# Rap2b (Ras-related protein Rap-2b), Mus musculus [P61226]

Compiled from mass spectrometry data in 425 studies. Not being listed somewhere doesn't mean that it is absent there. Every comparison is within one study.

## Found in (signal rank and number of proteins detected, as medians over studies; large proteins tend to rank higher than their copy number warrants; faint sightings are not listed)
- liver-recruited macrophages  no. 320 of 4600 (1 study)
- splenic red pulp macrophages  no. 390 of 6400 (1 study)
- macrophages  no. 400 of 5500 (2 studies, 340 to 460)
- spinal cord macrophages  no. 590 of 8400 (1 study)
- Hoxb8-derived macrophages  no. 530 of 5100 (2 studies, 500 to 550)
- cortex  no. 600 of 5400 (2 studies, 490 to 700)
- peritoneal macrophages  no. 720 of 6800 (1 study)
- corpus callosum  no. 680 of 5100 (2 studies, 620 to 750)
- striatum  no. 690 of 5200 (8 studies, middle half 630 to 1000)
- spinal cord stem cell cultures  no. 910 of 7700 (1 study)
- bone marrow-derived macrophages (Mus musculus with Mycobacterium avium)  no. 510 of 2100 (1 study)
- hypothalamus  no. 690 of 3900 (7 studies, 520 to 1800)
- alveolar macrophages  no. 710 of 4000 (1 study)
- hippocampal neurons  no. 1100 of 8000 (1 study)
- frontal cortex  no. 810 of 4200 (3 studies, 140 to 1400)
- hippocampus  no. 840 of 4100 (45 studies, middle half 580 to 1200)
- cultured microglia  no. 1100 of 7000 (1 study)
- IMG microglial cells  no. 1200 of 7700 (2 studies, 820 to 1600)
- bone marrow-derived macrophages  no. 830 of 3500 (12 studies, middle half 480 to 1200)
- cerebral cortex  no. 980 of 5000 (13 studies, middle half 830 to 1700)
- medial prefrontal cortex  no. 690 of 2400 (1 study)
- nucleus accumbens  no. 590 of 1700 (4 studies, 530 to 2000)
- dentate gyrus  no. 880 of 3800 (2 studies, 540 to 1200)
- hepatoma cells  no. 1300 of 8600 (1 study)
- superior mesenteric artery  no. 740 of 2400 (1 study)
- brain  no. 1100 of 5100 (39 studies, middle half 830 to 1600)
- mast cells  no. 1300 of 6600 (1 study)
- nucleus pulposus  no. 1000 of 4300 (1 study)
- gonadal white adipocytes  no. 1400 of 7600 (1 study)
- caudate putamen  no. 620 of 1500 (1 study)
- skin fibroblasts  no. 1200 of 5400 (1 study)
- cultured hippocampal neurons  no. 1100 of 4400 (1 study)
- ventral mesencephalon  no. 670 of 1500 (1 study)
- oocytes  no. 1100 of 3600 (4 studies, 940 to 3400)
- medial forebrain bundle  no. 690 of 1500 (1 study)
- bone marrow-derived dendritic cells (Mus musculus with Murine coronavirus)  no. 940 of 2600 (1 study)
- bone marrow-derived dendritic cells  no. 1000 of 2900 (2 studies, 920 to 1100)
- B16 cells  no. 1400 of 5600 (1 study)
- thalamus  no. 1400 of 5200 (2 studies, 720 to 2000)
- tendon  no. 1200 of 3600 (1 study)
- cancer-associated fibroblasts  no. 1500 of 5500 (1 study)
- hippocampal CA pyramidal cell layer  no. 1200 of 3800 (1 study)
- primary neurons  no. 1900 of 9200 (1 study)
- prefrontal cortex  no. 1500 of 5600 (4 studies, 690 to 1800)
- astrocytes  no. 1700 of 6800 (2 studies, 1400 to 2000)
- cortical thymic epithelial cells  no. 1100 of 2900 (1 study)
- spinal cord neural stem cells  no. 1600 of 5400 (1 study)
- mIMCD3 cells  no. 1600 of 5400 (1 study)
- circle of Willis  no. 1400 of 4000 (1 study)
- Hepa 1-6 cells  no. 1800 of 6100 (2 studies, 1700 to 1900)
- full-grown oocytes  no. 1400 of 3800 (2 studies, 1300 to 1500)
- visceral adipose tissue  no. 1800 of 6300 (2 studies, 1500 to 2200)
- LLC cells  no. 1700 of 5500 (1 study)
- bone marrow  no. 1700 of 4900 (2 studies, 490 to 2800)
- preosteoclasts  no. 1800 of 5600 (1 study)
- subcutaneous adipose tissue  no. 1900 of 6200 (2 studies, 1300 to 2500)
- dentate gyrus granule cell layer  no. 1500 of 3700 (1 study)
- ventral tegmental area  no. 1400 of 3200 (1 study)
- cortical neurons  no. 1700 of 4900 (7 studies, 740 to 3800)
- calvarial osteoblasts  no. 1700 of 4800 (1 study)
- lens fiber cells  no. 1200 of 2300 (1 study)
- thoracic aorta  no. 2200 of 7900 (1 study)
- immortalized bone marrow-derived macrophages  no. 1500 of 3500 (3 studies, 820 to 1800)
- sciatic nerve  no. 2000 of 6400 (5 studies, 1200 to 2400)
- cortico-hippocampal neurons  no. 1600 of 3800 (1 study)
- mixed forebrain culture  no. 1500 of 3300 (1 study)
- back skin  no. 1600 of 3600 (1 study)
- hippocampal graft (Homo sapiens with Mus musculus)  no. 2300 of 7600 (1 study)
- bone marrow monocytes  no. 1700 of 4100 (1 study)
- suprachiasmatic nucleus  no. 1000 of 1500 (1 study)
- pancreatic cancer cells  no. 2300 of 7100 (1 study)
- BV-2 cells  no. 2100 of 6000 (3 studies, 1000 to 2700)
- lung  no. 2200 of 6300 (9 studies, middle half 1800 to 3600)
- peritoneal exudate cells  no. 2000 of 4700 (1 study)
- motor cortex  no. 1300 of 2100 (1 study)
- forebrain  no. 2000 of 4700 (2 studies, 1000 to 3000)
- cortical GFP-negative cells  no. 1700 of 3200 (1 study)
- peritoneal mast cells  no. 2000 of 4700 (1 study)
- KP-1 cells  no. 1800 of 3600 (1 study)
- fibroblasts  no. 2700 of 7900 (1 study)
- pulmonary artery smooth muscle cells  no. 1400 of 2200 (1 study)
- spinal cord  no. 2100 of 4600 (2 studies, 790 to 3300)
- podocytes  no. 2600 of 7400 (1 study)
- ovary  no. 2500 of 6900 (2 studies, 2400 to 2700)
- forepaw  no. 1800 of 3500 (1 study)
- fetal liver HSPCs  no. 1800 of 3300 (1 study)
- cortical cultures  no. 2000 of 4200 (1 study)
- spleen  no. 2500 of 6600 (11 studies, middle half 1800 to 3400)
- hematopoietic progenitor cells  no. 2600 of 6600 (1 study)
- microglia  no. 2500 of 6100 (6 studies, 310 to 4100)
- forearm bone  no. 2600 of 6400 (1 study)
- cerebellum  no. 2600 of 6600 (5 studies, 2500 to 3700)
- KPK cells  no. 2000 of 3700 (1 study)
- femur  no. 2600 of 6200 (1 study)
- subcutaneous white adipose tissue  no. 2500 of 5900 (2 studies, 1500 to 3500)
- blastocyst  no. 2300 of 5100 (2 studies, 2300 to 2400)
- cortical cultures (Mus musculus with Human alphaherpesvirus 1)  no. 2200 of 4100 (1 study)
- pelvis  no. 2700 of 6100 (1 study)
- neural stem cells  no. 2200 of 4000 (3 studies, 1800 to 4100)
- NIH-3T3 cells  no. 2800 of 6800 (3 studies, 2700 to 3400)
- CD4+ T cells  no. 2900 of 7100 (5 studies, 1800 to 4000)
- natural killer cells  no. 2300 of 4600 (2 studies, 2100 to 2600)
- late 1-cell embryo  no. 2500 of 5200 (2 studies, 1800 to 3200)
- embryonic fibroblasts  no. 2800 of 6500 (17 studies, middle half 2200 to 3700)
- right ventricle  no. 2400 of 4800 (2 studies, 1700 to 3100)
- late 2-cell embryo  no. 2500 of 5200 (2 studies, 1900 to 3200)
- C2C12 cells  no. 3000 of 7200 (1 study)
- testis  no. 2700 of 5900 (7 studies, 1600 to 3800)
- liver sinusoidal endothelial cells  no. 2900 of 6500 (1 study)
- immortalized macrophages  no. 2500 of 4900 (1 study)
- leukemia stem cells  no. 2800 of 6100 (2 studies, 1500 to 4000)
- left ventricle  no. 2500 of 4700 (2 studies, 1700 to 3200)
- cytotoxic T cells  no. 2900 of 6700 (4 studies, 2500 to 3100)
- RAW264.7 cells  no. 2600 of 5100 (2 studies, 2000 to 3200)
- pericytes  no. 2600 of 5000 (1 study)
- brain endothelial cells  no. 2600 of 4900 (2 studies, 2400 to 2700)
- CD8+ T cells  no. 3000 of 6800 (9 studies, middle half 2100 to 3900)
- calvaria  no. 2500 of 4600 (1 study)
- aorta  no. 2400 of 4400 (3 studies, 1500 to 3100)
- bone marrow neutrophils  no. 2400 of 4100 (2 studies, 2000 to 2700)
- pluripotent stem cells  no. 3100 of 7000 (1 study)
- MII oocytes  no. 2700 of 5200 (2 studies, 2200 to 3200)
- thymus  no. 3400 of 7900 (2 studies, 3100 to 3700)
- blood myeloid cells  no. 3000 of 6000 (1 study)
- gonadal adipose tissue  no. 3100 of 6400 (1 study)
- muscle-tendon junction  no. 2200 of 3400 (1 study)
- naive CD8+ T cells  no. 2600 of 4700 (2 studies, 2400 to 2900)
- epididymal white adipose tissue  no. 2700 of 4800 (3 studies, 2200 to 2700)
- dorsal root ganglion  no. 3500 of 7900 (3 studies, 2900 to 3800)
- activated splenocytes  no. 2800 of 5000 (1 study)
- mini-oocytes  no. 3100 of 6000 (1 study)
- submandibular gland  no. 2400 of 3600 (1 study)
- embryonic stem cells  no. 3200 of 6200 (8 studies, middle half 2400 to 3800)
- colon epithelial cells  no. 2800 of 4700 (1 study)
- colon  no. 3700 of 8200 (4 studies, 870 to 5700)
- T cells  no. 3100 of 5700 (2 studies, 1700 to 4500)
- blood basophils  no. 2500 of 3700 (1 study)
- neuroblastoma tumor  no. 3800 of 8200 (2 studies, 3000 to 4600)
- brown adipose tissue  no. 3100 of 5400 (4 studies, 1600 to 3900)
- pancreas  no. 3700 of 7400 (2 studies, 3400 to 3900)
- lung neutrophils  no. 2800 of 4200 (1 study)
- paw skin  no. 3600 of 6900 (2 studies)
- γδT17 cells  no. 3400 of 6100 (1 study)
- lineage-negative bone marrow cells  no. 2800 of 4000 (1 study)
- adipose tissue  no. 3600 of 6500 (1 study)
- small cell lung cancer cells  no. 3400 of 5700 (1 study)
- liver  no. 3500 of 6200 (8 studies, middle half 2900 to 4600)
- sperm  no. 2900 of 4200 (1 study)
- cardiomyocytes  no. 3300 of 5500 (1 study)
- neocortex  no. 3200 of 5100 (1 study)
- kidney  no. 3700 of 6700 (9 studies, middle half 2600 to 4400)
- lung tumor  no. 3400 of 5500 (1 study)
- activated CD4+ T cells  no. 3200 of 4800 (1 study)
- muscle stem cells  no. 3500 of 5900 (2 studies, 2300 to 4600)
- heart  no. 3500 of 6000 (2 studies, 2500 to 4500)
- primary myoblasts  no. 3600 of 6000 (1 study)
- skeletal muscle  no. 3700 of 6500 (3 studies, 1600 to 3800)
- tenocytes  no. 3700 of 6200 (1 study)
- lung adenocarcinoma cells  no. 3500 of 5500 (1 study)
- LM3 cells  no. 3600 of 5800 (1 study)
- lung fibroblasts  no. 4000 of 7100 (1 study)
- stomach  no. 4300 of 8000 (2 studies, 4000 to 4700)
- diaphragm  no. 3800 of 6100 (1 study)
- cardiac outflow tract  no. 3900 of 6200 (1 study)
- gastruloids  no. 3700 of 5500 (1 study)
- ML-1 cells  no. 4200 of 7000 (1 study)
- spermatogonia  no. 4400 of 7300 (1 study)
- embryo head  no. 4400 of 7400 (1 study)
- hepatocytes  no. 4200 of 6600 (3 studies, 2200 to 4500)
- bone marrow inflammatory monocytes  no. 4200 of 6700 (1 study)
- B cells  no. 4500 of 7500 (1 study)
- N9 microglia  no. 4200 of 6300 (1 study)
- Th2 cells  no. 4500 of 7100 (1 study)
- cortical astrocytes  no. 4500 of 6500 (1 study)
- intestine  no. 5500 of 8000 (1 study)

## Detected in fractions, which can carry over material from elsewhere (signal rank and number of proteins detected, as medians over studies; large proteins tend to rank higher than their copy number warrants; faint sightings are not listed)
- B16-F1R2 cells, extracellular vesicles  no. 96 of 1500 (1 study)
- bone marrow-derived macrophages, phagosomes  no. 110 of 2100 (1 study)
- B16-F10 cells, extracellular vesicles  no. 100 of 1400 (2 studies, 81 to 120)
- B16-F1 cells, extracellular vesicles  no. 100 of 1500 (1 study)
- E0771 LM2 cells, plasma membrane  no. 200 of 3300 (1 study)
- hippocampus, synaptic membranes  no. 360 of 2900 (1 study)
- striatum, synaptic membranes  no. 340 of 2700 (2 studies, 250 to 430)
- prefrontal cortex, synaptic membranes  no. 370 of 3100 (1 study)
- striatum synaptosomes, synaptosomes  no. 340 of 2500 (1 study)
- HCA1 hepatocellular carcinoma cells, extracellular vesicles  no. 160 of 560 (1 study)
- bone marrow-derived macrophages, extracellular vesicles  no. 200 of 830 (1 study)
- Melan-A cells, extracellular vesicles  no. 200 of 830 (1 study)
- hippocampus, synaptosomes  no. 490 of 4800 (5 studies, 400 to 850)
- hippocampus, P2 membrane fraction  no. 390 of 2900 (1 study)
- brain, extracellular vesicles  no. 380 of 2500 (2 studies, 320 to 440)
- brain, synaptosomes  no. 330 of 1800 (1 study)
- RAW264.7 cells, phagosomes  no. 420 of 2800 (1 study)
- cerebral cortex, synaptosomes  no. 760 of 6400 (2 studies, 650 to 870)
- inferior colliculus, synaptosome-enriched P2 fraction  no. 660 of 4700 (1 study)
- cultured cancer cell lines, extracellular vesicles  no. 370 of 1400 (1 study)
- striatum, synaptosomes  no. 890 of 7800 (1 study)
- T-cell blasts, exosomes  no. 580 of 3100 (1 study)
- T-cell blasts, T-cell immunological synaptosomes  no. 640 of 3300 (1 study)
- small intestinal epithelial cells, membranes  no. 900 of 6400 (1 study)
- dermal microvascular endothelial cells, extracellular vesicles  no. 680 of 3300 (1 study)
- bone marrow, membranes  no. 1100 of 8500 (1 study)
- brain endothelial cells, extracellular vesicles  no. 850 of 4900 (1 study)
- forebrain, integral membranes  no. 530 of 1900 (1 study)
- synaptosomes  no. 670 of 3000 (1 study)
- hippocampus, FACS-sorted mossy fiber synaptosomes  no. 620 of 2400 (1 study)
- brain, mitochondria  no. 690 of 2500 (2 studies, 470 to 910)
- MH-S cells, extracellular vesicles  no. 940 of 4300 (1 study)
- hippocampus, cytosol  no. 1300 of 7800 (1 study)
- cerebral cortex, cytosol  no. 1400 of 8200 (1 study)
- brain microvessels, microvascular fragments  no. 1500 of 9100 (1 study)
- brain, membranes  no. 1000 of 3900 (3 studies, 510 to 1100)
- mesothelial cells, membranes  no. 1300 of 6000 (1 study)
- cerebral cortex, synaptoneurosomes  no. 1300 of 5500 (2 studies, 390 to 2200)
- cortical neuron neurites, neurites  no. 1300 of 4500 (1 study)

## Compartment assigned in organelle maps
- plasma membrane (UniProt gives recycling endosome membrane)  cortical neurons, liver, E14TG2a cells

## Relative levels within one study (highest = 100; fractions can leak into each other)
- brain 100, liver 8, kidney 7
- blastocyst 100, morula 60, 8-cell embryo 53, late 1-cell embryo 50, down to late 2-cell embryo 44
- cultured microglia 100, BV-2 cells 32, microglia 2
- hippocampus 100, cerebral cortex 75, cerebellum 45
- brain 100, liver 11, kidney 9
- brain 100, gonadal adipose tissue 52, subcutaneous white adipose tissue 42, spleen 41, down to bone marrow 28
- dorsal spinal cord 100, sciatic nerve 83, paw skin 43, dorsal root ganglion 40
- frontal cortex 100, hippocampus 94, septum 83, striatum 79, down to cerebellum 16
- fractions of 4T1 cells: small extracellular vesicles 100, blebbisomes 44, large extracellular vesicles 39, 2800 g pellet 20, down to motile vesicles 17

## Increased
- primary B cells from mouse lymph nodes | activated vs naive | 14-fold (n=3)
- cytoplasmic fraction of bone marrow cells from INR leukemic mice co-cultured with bone marrow endothelial cells | Compound 27 Elovl1 inhibitor (5 days) vs vehicle | 1.5-fold (n=3)
- membrane fraction of bone marrow cells from INR leukemic mice co-cultured with bone marrow endothelial cells | Compound 27 Elovl1 inhibitor (7 days) vs vehicle | 1.7-fold (n=3)
- brain of C57BL/6J mice | 4 weeks vs 1 week of age | 2.2-fold (n=9)
- interscapular brown adipose tissue of mice | high-fat diet vs normal chow diet | 1.3-fold (n=4)
- cultured mouse cells with mutant ZNG1 vs cultured mouse cells with wild-type ZNG1 | ZNG1 mutant vs wild type, both with Beng50 | 1.7-fold (n=4)
- cultured dorsal root ganglion explants of adult wild-type mice | oxaliplatin (25 uM, 48 h) vs vehicle | 1.5-fold (n=4)
- mouse embryonic fibroblasts and early iPSC colonies during reprogramming with Yamanaka factors | CYLD-deficient vs wild-type, day 4 of reprogramming | 1.6-fold (n=3)
- immortalized bone-marrow-derived macrophages from mice | Pam3CSK4 (100 ng/mL, 6 h) vs untreated | 1.6-fold (n=3)
- immortalized bone-marrow-derived macrophages from mice | transfected Kdo2-lipid A (1 ng/mL, 24 h) vs untreated | 1.5-fold (n=3)
- immortalized bone-marrow-derived macrophages from mice | Pam3CSK4 priming then transfected Kdo2-lipid A vs untreated | 1.9-fold (n=3)
- immortalized bone-marrow-derived macrophages from mice | Pam3CSK4 priming then transfected lipid IVa vs untreated | 1.7-fold (n=3)
- kidney of 21-month-old male C57BL/6J mice | young plasma sEV injection vs PBS injection | 1.4-fold (n=4)
- whole lenses of postnatal day 30 C57BL/6J mice vs whole lenses of postnatal day 1 C57BL/6J mice | postnatal day 30 vs postnatal day 1, wild type | 1.7-fold (n=3)
- liver of mice | CDAHFD vs regular chow | 1.7-fold (n=6)
- liver of male C57BL/6 mice | CCl4 vs olive oil control | 1.5-fold (n=3)
- livers of adult female mice after 24 h fasting | hepatocyte Tsc1 knockout with RagA GTP vs wild type | 1.6-fold (n=4)
- liver of mice | advanced NASH (fibrotic) vs normal | 1.8-fold (n=8)
- liver of adult male CD2F1 mice | C26 tumour-bearing cachexia vs PBS control, both vehicle-treated | 1.9-fold (n=4)
- CD11b-positive microglia isolated from cerebrum of mice | APP NL-G-F knock-in vs wild type, 12 months old | 2.7-fold (n=3)
- acutely isolated (CD11b MACS) microglia from mice | Cln3Δex7/8 homozygous vs control, at 12 months of age | 1.6-fold (n=4)
- oocytes isolated from mouse ovaries | postnatal day 10 vs day 5 | 3.6-fold (n=6)
- oocytes isolated from mouse ovaries | postnatal day 15 vs day 10 | 4.3-fold (n=6)
- pancreas of mice | cerulein-induced acute pancreatitis vs sham | 1.7-fold (n=6)
- pancreatic islets of female mice | beta-cell Vps41 knockout vs floxed control | 1.6-fold (n=3)
- proximal colon of mice | treated vs untreated | 1.9-fold (n=8)
- phagosomes isolated from RAW264.7 mouse macrophages | IFN-γ activation vs resting | 2.3-fold (n=3)
- right ventricle of mice | Pkp2 conditional knockout vs control | 2-fold (n=5)
- sorted male germ cells from mouse testis | early diplotene vs late pachytene spermatocytes | 2.3-fold (n=3)
- testis of 11-month-old male mice | human aromatase overexpression (AROM+) vs wild type | 2.7-fold (n=3)
- in vitro differentiated Th17 T cells from mouse | Stat3 S727 mutant vs wild type | 2-fold (n=4)

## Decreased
- CD19+ B cells sorted from lymph nodes of adult C57BL/6 mice | LPS and IL-4 (24 h) vs naive | 1.6-fold (n=3)
- splenic CD23+ B cells from mice, purified and stimulated in vitro | TLR9 ligand added vs none, in wild-type B cells stimulated with anti-IgM and anti-CD40 | 1.5-fold (n=4)
- splenic CD23+ B cells from mice, purified and stimulated in vitro | TLR9 ligand added vs none, in Rock1 knockout B cells stimulated with anti-IgM and anti-CD40 | 1.4-fold (n=4)
- B cells purified from lymph nodes of adult C57BL/6 mice | anti-CD40 + IL-4 (40 h) vs naive | 2.1-fold (n=3)
- blastocysts from C57BL/6J female x PWK/PhJ male mice, cultured in vitro from 8-cell embryos vs full-grown oocytes of C57BL/6J female mice | blastocyst vs full-grown oocyte | 2.1-fold (n=2)
- flow-sorted bone marrow neutrophils of adult mice | Candida albicans infection (5 days) vs PBS injection | 1.8-fold (n=3)
- C2C12 mouse myoblast cells | Zbed6 knockout vs wild type | 1.6-fold
- CD8+ T cells from wild-type mice | CD3/CD28 stimulation for 48 h vs not stimulated, Foxk1 knockout | 1.6-fold (n=4)
- mouse embryonic fibroblasts and early iPSC colonies during reprogramming with Yamanaka factors | day 3 vs day 0 of reprogramming, CYLD-deficient | 1.9-fold (n=3)
- immortalized adult-derived mouse microglial (IMG) cells | LPS (24 h) vs untreated, in wild type cells | 1.5-fold (n=3)
- immortalized mouse macrophages (wild type) | LPS (6 h) vs untreated | 1.9-fold (n=3)
- immortalized mouse macrophages (wild type) | LPS (24 h) vs untreated | 1.8-fold (n=3)
- oocyte-like cells (mini-oocytes) induced in culture from mouse embryonic stem cells vs fully grown oocytes collected from ovaries of mice | 4F mini-oocytes (day 21) vs in vivo fully grown oocytes | 4.8-fold (n=3)
- oocyte-like cells (mini-oocytes) induced in culture from mouse embryonic stem cells vs fully grown oocytes collected from ovaries of mice | 8F mini-oocytes (day 21) vs in vivo fully grown oocytes | 2.4-fold (n=3)
- purified monocytic myeloid-derived suppressor cells differentiated ex vivo from bone marrow of C57BL/6 mice vs ex vivo differentiated bone marrow-derived myeloid cells of C57BL/6 mice cultured in B16F0-MCSF conditioned medium | monocytic MDSC vs TAM | 3.8-fold (n=3)
- neural stem cells differentiated in culture from mouse E14 embryonic stem cells | Mettl9 knockout vs wild type | 1.7-fold (n=3)
- oocytes isolated from mouse ovaries | postnatal day 21 vs day 15 | 2.1-fold (n=6)
- splenic B cells from adult C57BL/6J mice | fluvastatin pre-treatment vs none, both LPS + IL-4 in cholesterol-free medium | 1.9-fold (n=4)
- visceral white adipose tissue of adult male C57BL/6 mice | high-fat diet in low responders vs control diet | 1.7-fold (n=6)

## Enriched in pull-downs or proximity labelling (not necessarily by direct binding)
- acyl-biotin exchange pull-downs from immortalized mouse bone marrow-derived macrophages | hydroxylamine-treated vs no-hydroxylamine control, untreated cells | 22-fold (n=3)
- acyl-biotin exchange pull-downs from immortalized mouse bone marrow-derived macrophages | hydroxylamine-treated vs no-hydroxylamine control, LPS-stimulated cells | 23-fold (n=3)

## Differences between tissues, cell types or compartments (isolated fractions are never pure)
- extracellular vesicles from mouse 4T1 breast cancer cells | MoVes vs small EVs | 5.2-fold lower (n=3)
- extracellular vesicles from mouse 4T1 breast cancer cells | MoVes vs large EVs | 2.6-fold lower (n=3)
- Mus musculus bone marrow monocytes | CD11b-high vs CD11b-low precursors, both from control mice | 1.6-fold higher (n=4)
- Mus musculus | isolated brain endothelial cells vs full brain tissue | 4-fold lower (n=4)
- Mus musculus synaptic membranes | cerebellum vs hippocampus, males | 5.1-fold lower (n=4)
- Mus musculus | cerebellum vs frontal cortex | 6-fold lower (n=8)
- Mus musculus | GFP-positive interneurons vs GFP-negative cells, both from sham mice | 2-fold lower (n=6)
- Mus musculus | dorsal spinal cord vs dorsal root ganglia | 2.5-fold higher (n=6)
- Mus musculus | kidney vs brain | 15-fold lower (n=2)
- Mus musculus | kidney vs brain | 11-fold lower (n=2)
- Mus musculus | liver vs brain | 13-fold lower (n=2)
- Mus musculus | liver vs brain | 9.5-fold lower (n=2)
- Mus musculus | pDC vs cDC2 | 3-fold lower (n=4)
- Mus musculus T-cell blasts | TIS vs parental cell lysate | 37-fold higher (n=3)
- Mus musculus T-cell blasts | exosomes vs parental cell lysate | 93-fold higher (n=3)
- Mus musculus T-cell blasts | TIS vs parental cell lysate | 65-fold higher (n=3)
- Mus musculus T-cell blasts | exosomes vs parental cell lysate | 57-fold higher (n=3)
- soleus muscle of mice, dissected into parts | tendon vs central muscle | 6.5-fold higher (n=4)
- soleus muscle of mice, dissected into parts | tendon vs muscle-tendon junction | 3.9-fold higher (n=4)